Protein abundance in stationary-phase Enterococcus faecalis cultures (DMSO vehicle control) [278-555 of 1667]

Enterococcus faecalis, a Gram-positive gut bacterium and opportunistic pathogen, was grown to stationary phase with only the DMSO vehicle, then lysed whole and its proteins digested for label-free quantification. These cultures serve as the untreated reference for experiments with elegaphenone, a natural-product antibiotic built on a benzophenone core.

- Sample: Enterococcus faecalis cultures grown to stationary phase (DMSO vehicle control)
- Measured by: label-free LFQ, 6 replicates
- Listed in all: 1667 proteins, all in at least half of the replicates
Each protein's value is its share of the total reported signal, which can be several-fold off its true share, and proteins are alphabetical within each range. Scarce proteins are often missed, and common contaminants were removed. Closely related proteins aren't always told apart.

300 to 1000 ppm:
gene name,protein
accA,Acetyl-coenzyme A carboxylase carboxyl transferase subunit alpha
accD,Acetyl-coenzyme A carboxylase carboxyl transferase subunit beta
apt,Adenine phosphoribosyltransferase
aroC,Chorismate synthase
atpB,V-type ATP synthase beta chain
atpF,ATP synthase subunit b
atpG,ATP synthase gamma chain
cadA,Cadmium-translocating P-type ATPase
carB,Carbamoyl phosphate synthase large chain
clpB,Chaperone protein ClpB
cmk,Cytidylate kinase
codY,GTP-sensing transcriptional pleiotropic repressor CodY
cutC,PF03932 family protein CutC
cysS,Cysteine--tRNA ligase
ddl,D-alanine--D-alanine ligase
def,Peptide deformylase
deoD-1,Purine nucleoside phosphorylase
deoD-2,Purine nucleoside phosphorylase DeoD-type
der,GTPase Der
EF_0123,Peptidase C39-like domain-containing protein
EF_0127,Restriction endonuclease type IV Mrr domain-containing protein
EF_0178,"ABC transporter, ATP-binding protein"
EF_0246,"Amino acid ABC transporter, ATP-binding protein"
EF_0247,"Amino acid ABC transporter, amino acid-binding/permease protein"
EF_0289,"Cysteine synthase B, putative"
EF_0304,"Lipoprotein, putative"
EF_0452,AMP-binding family protein
EF_0521,Choloylglycine hydrolase family protein
EF_0728,Uncharacterized RNA methyltransferase EF_0728
EF_0857,Uncharacterized protein
EF_0863,"Glycine betaine/carnitine/choline ABC transporter, glycine betaine/carnitine/choline-binding protein"
EF_0897,"Preprotein translocase, YajC subunit, putative"
EF_0910,"Peptide ABC transporter, permease protein"
EF_1138,"Oxidoreductase, aldo/keto reductase family"
EF_1148,Penicillin-binding protein 1A
EF_1152,THUMP domain-containing protein
EF_1191,DegV family protein
EF_1314,"Aspartate aminotransferase, putative"
EF_1340,Pheromone cAM373 lipoprotein
EF_1361,Dihydroxyacetone kinase family protein
EF_1364,"Acetyl-CoA acetyltransferase/hydroxymethylglutaryl-CoA reductase, degradative"
EF_1408,"ABC transporter, ATP-binding protein"
EF_1519,"Cation-transporting ATPase, E1-E2 family"
EF_1570,DegV family protein
EF_1596,"Lipoprotein, putative"
EF_1641,"Iron compound ABC transporter, iron compound-binding protein"
EF_1684,"DegV family protein, putative"
EF_1734,UPF0154 protein EF_1734
EF_1745,General stress protein
EF_1928,Alpha-glycerophosphate oxidase
EF_2022,DUF4747 family protein
EF_2071,Cysteine desulfurase
EF_2150,FemAB family protein
EF_2158,Pyruvate-flavodoxin oxidoreductase
EF_2341,Uncharacterized protein
EF_2393,Fe-S cluster assembly protein SufD
EF_2445,2-dehydropantoate 2-reductase
EF_2477,SPFH domain-containing protein
EF_2496,Lipoprotein
EF_2500,GcvH family protein
EF_2501,"Arsenate reductase, putative"
EF_2626,Nicotinate phosphoribosyltransferase
EF_2644,Diacylglycerol kinase catalytic domain protein
EF_2732,CBS domain protein
EF_2744,"Peptidase, M42 family"
EF_2763,Protein from nitrogen regulatory protein P-II (GLNB) family
EF_2784,DUF3042 family protein
EF_2787,Rhodanese family protein
EF_2857,Penicillin-binding protein 2B
EF_2860,"ErfK/YbiS/YcfS/YnhG family protein, putative"
EF_2932,Thiol peroxidase
EF_3028,Phenylalanine--tRNA ligase beta subunit
EF_3120,Serine/threonine protein kinase
EF_3151,Peptidase M16 C-terminal domain-containing protein
EF_3157,"Glycosyl hydrolase, family 65"
EF_3158,"Hydrolase, haloacid dehalogenase-like family"
EF_3198,"Lipoprotein, YaeC family"
EF_3295,DUF1129 domain-containing protein
EF_B0005,"Transcriptional regulator, Cro/CI family"
EF_B0057,Uncharacterized protein
EF_B0064,ParA family protein
ermB,rRNA adenine N-6-methyltransferase
fabZ2,3-hydroxyacyl-[acyl-carrier-protein] dehydratase FabZ
fhs,Formate--tetrahydrofolate ligase
ftsE,Cell division ATP-binding protein FtsE
ftsY,Signal recognition particle receptor FtsY
gap-1,Glyceraldehyde 3-phosphate dehydrogenase
glpK,Glycerol kinase
gyrB,DNA gyrase subunit B
hpt,Hypoxanthine-guanine phosphoribosyltransferase
htrA,Serine protease DO
ilvE,Branched-chain-amino-acid aminotransferase
lepA,Elongation factor 4
ligA,DNA ligase
manA,"Mannose-6-phosphate isomerase, class I"
mltG,Endolytic murein transglycosylase
mnmA,tRNA-specific 2-thiouridylase MnmA
mnmG,tRNA uridine 5-carboxymethylaminomethyl modification enzyme MnmG
mscL,Large-conductance mechanosensitive channel
murA1,UDP-N-acetylglucosamine 1-carboxyvinyltransferase 1
murD,UDP-N-acetylmuramoylalanine--D-glutamate ligase
murG,UDP-N-acetylglucosamine--N-acetylmuramyl-(pentapeptide) pyrophosphoryl-undecaprenol N-acetylglucosamine transferase
mutS2,Endonuclease MutS2
nadE,NH(3)-dependent NAD(+) synthetase
nagA-1,N-acetylglucosamine-6-phosphate deacetylase
nfo,Probable endonuclease 4
nrdD,Anaerobic ribonucleoside-triphosphate reductase
obg,GTPase Obg
parE,DNA topoisomerase 4 subunit B
pepQ-1,Proline dipeptidase
pepQ-2,Proline dipeptidase
pflA,Pyruvate formate-lyase-activating enzyme
pheS,Phenylalanine--tRNA ligase alpha subunit
plsX,Phosphate acyltransferase
polA,DNA polymerase I
prfA,Peptide chain release factor 1
purB,Adenylosuccinate lyase
purR,Pur operon repressor PurR
queA,S-adenosylmethionine:tRNA ribosyltransferase-isomerase
relA,GTP pyrophosphokinase
rex1,Redox-sensing transcriptional repressor Rex 1
rfbA,Glucose-1-phosphate thymidylyltransferase
rimM,Ribosome maturation factor RimM
rny,Ribonuclease Y
rph,Multifunctional fusion protein
rpiA,Ribose-5-phosphate isomerase A
rpsU,Small ribosomal subunit protein bS21
spx,Global transcriptional regulator Spx
tgt,Queuine tRNA-ribosyltransferase
thyA,Thymidylate synthase
topB-1,DNA topoisomerase III
traC-1,TraC protein
trpS,Tryptophan--tRNA ligase
trxB,Thioredoxin reductase
uvrA,UvrABC system protein A
vanRB,Regulatory protein VanRB

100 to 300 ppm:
symbol,name
aroA,3-phosphoshikimate 1-carboxyvinyltransferase
aroB,3-dehydroquinate synthase
atpH,ATP synthase subunit delta
cshB,DEAD-box ATP-dependent RNA helicase CshB
dltA,D-alanine--D-alanyl carrier protein ligase
ecfA2,Energy-coupling factor transporter ATP-binding protein EcfA2
EF_0039,Deoxyuridine 5-triphosphate nucleotidohydrolase
EF_0047,"RNA methyltransferase, TrmH family"
EF_0076,"Oxidoreductase, short chain dehydrogenase/reductase family"
EF_0465,Transcriptional regulator
EF_0665,Uncharacterized protein
EF_0719,"Transcriptional regulator, DeoR family"
EF_0781,Cold shock domain family protein
EF_0789,"ABC transporter, ATP-binding/permease protein"
EF_0799,Autolysin
EF_0871,"Cation-transporting ATPase, E1-E2 family"
EF_0888,Cellulose synthase
EF_0938,"ABC transporter, ATP-binding/TOBE domain protein"
EF_0945,"Acetyltransferase, GNAT family"
EF_0998,Pyridoxal phosphate homeostasis protein
EF_1009,"ATP-dependent RNA helicase, DEAD/DEAH box family"
EF_1036,Nucleoside diphosphate kinase
EF_1047,DUF177 domain-containing protein
EF_1058,Universal stress protein family
EF_1111,Signal peptidase I
EF_1145,DUF1934 domain-containing protein
EF_1153,Metal-dependent carboxypeptidase
EF_1165,Nucleotide-binding protein EF_1165
EF_1202,UPF0297 protein EF_1202
EF_1213,Acetolactate synthase
EF_1227,NADPH-dependent FMN reductase-like domain-containing protein
EF_1244,"Oxidoreductase, Gfo/Idh/MocA family"
EF_1264,Sulfatase domain protein
EF_1272,YlxR domain-containing protein
EF_1328,"Transcriptional regulator, GntR family"
EF_1341,"ABC transporter, ATP-binding/permease protein"
EF_1345,"Sugar ABC transporter, sugar-binding protein"
EF_1352,Magnesium-translocating P-type ATPase
EF_1363,Hydroxymethylglutaryl-CoA synthase
EF_1368,Bacterial archaeo-eukaryotic release factor family 6 domain-containing protein
EF_1373,DHH family protein
EF_1420,DUF4950 domain-containing protein
EF_1510,MIP18 family-like domain-containing protein
EF_1523,Uncharacterized protein
EF_1524,DNA-binding protein
EF_1534,Peptidyl-prolyl cis-trans isomerase
EF_1616,CoA-binding domain protein
EF_1667,Short chain dehydrogenase family protein
EF_1690,"Oxidoreductase, short-chain dehydrogenase/reductase family"
EF_1692,DUF1269 domain-containing protein
EF_1706,Aminotransferase
EF_1759,"Phosphate ABC transporter, phosphate-binding protein"
EF_1796,"Lipoprotein, putative"
EF_1918,Lactonase family protein
EF_1977,DUF3013 family protein
EF_1982,Universal stress protein
EF_2074,"ABC transporter, ATP-binding protein"
EF_2149,Uncharacterized protein
EF_2156,YbbR-like protein
EF_2177,Bacterial sugar transferase
EF_2180,"Glycosyl transferase, group 2 family protein"
EF_2182,"ABC transporter, ATP-binding protein"
EF_2228,Tryptophanyl-tRNA synthetase
EF_2387,"Chromosome partitioning ATPase, ParA family"
EF_2476,Penicillin-binding protein 4
EF_2488,"Lipoprotein, putative"
EF_2583,Transcriptional regulator
EF_2603,"PTS system, IIA component"
EF_2639,"ABC transporter, ATP-binding protein"
EF_2656,Flavoprotein family protein
EF_2658,FemAB family protein
EF_2740,O-methyltransferase family protein
EF_2742,Metallo-beta-lactamase domain-containing protein
EF_2780,Nucleoid-associated protein EF_2780
EF_2833,DUF4393 domain-containing protein
EF_2886,"Transcriptional regulator, MarR family"
EF_2893,Uncharacterized protein
EF_2895,"Aminotransferase, class II"
EF_2901,D-isomer specific 2-hydroxyacid dehydrogenase family protein
EF_2902,"2,3-cyclic-nucleotide 2-phosphodiesterase, putative"
EF_2904,Metallo-beta-lactamase domain-containing protein
EF_2907,"ABC transporter, ATP-binding protein"
EF_2909,Iron-sulfur cluster biosynthesis protein
EF_3115,Asp23/Gls24 family envelope stress response protein
EF_3150,"Peptidase, M16 family"
EF_3279,"Peptidase, U32 family"
EF_3280,"Peptidase, U32 family, putative"
EF_3289,DNA-binding response regulator
EF_3298,Chromosome partitioning protein ParB family
EF_3299,"ATPase, ParA family"
EF_3330,"Jag protein, putative"
EF_A0065,Antitoxin
EF_B0041,DNA-binding protein
engB,Probable GTP-binding protein EngB
era,GTPase Era
fabH,Beta-ketoacyl-[acyl-carrier-protein] synthase III
folD,Bifunctional protein FolD
galE-1,UDP-glucose 4-epimerase
gatC,Aspartyl/glutamyl-tRNA(Asn/Gln) amidotransferase subunit C
gelE,Gelatinase
gmk,Guanylate kinase
gpsA,Glycerol-3-phosphate dehydrogenase [NAD(P)+]
gshAB,Glutathione biosynthesis bifunctional protein GshAB
hom,Homoserine dehydrogenase
ispD,2-C-methyl-D-erythritol 4-phosphate cytidylyltransferase
mnmE,tRNA modification GTPase MnmE
mreC,Cell shape-determining protein MreC
murE,UDP-N-acetylmuramoyl-L-alanyl-D-glutamate--L-lysine ligase
murF,UDP-N-acetylmuramoyl-tripeptide--D-alanyl-D-alanine ligase
mutS,DNA mismatch repair protein MutS
nusB,Transcription antitermination protein NusB
panD,Aspartate 1-decarboxylase
pbpC,Penicillin-binding protein C
pcrA,ATP-dependent DNA helicase
pip,Phage infection protein
polC,DNA polymerase III PolC-type
prfC,Peptide chain release factor 3
prmA,Ribosomal protein L11 methyltransferase
proC,Pyrroline-5-carboxylate reductase
pstB1,Phosphate import ATP-binding protein PstB 1
pstB2,Phosphate import ATP-binding protein PstB 2
pyrB,Aspartate carbamoyltransferase catalytic subunit
pyrC,Dihydroorotase
pyrDA,Probable dihydroorotate dehydrogenase A (fumarate)
pyrF,Orotidine 5'-phosphate decarboxylase
pyrR,Bifunctional protein pyrR
rbfA,Ribosome-binding factor A
recN,DNA repair protein RecN
repB-2,Replication-associated protein RepB
rfbC,"dTDP-4-dehydrorhamnose 3,5-epimerase"
rlmH,Ribosomal RNA large subunit methyltransferase H
rpoZ,DNA-directed RNA polymerase subunit omega
SecY,Protein translocase subunit SecY
smc,Chromosome partition protein Smc
ssb,Single-stranded DNA-binding protein
sun,Sun protein
thiI,Probable tRNA sulfurtransferase
topA,DNA topoisomerase 1
trmFO,Methylenetetrahydrofolate--tRNA-(uracil-5-)-methyltransferase TrmFO
ung,Uracil-DNA glycosylase
vacB,Ribonuclease R
vicR,DNA-binding response regulator VicR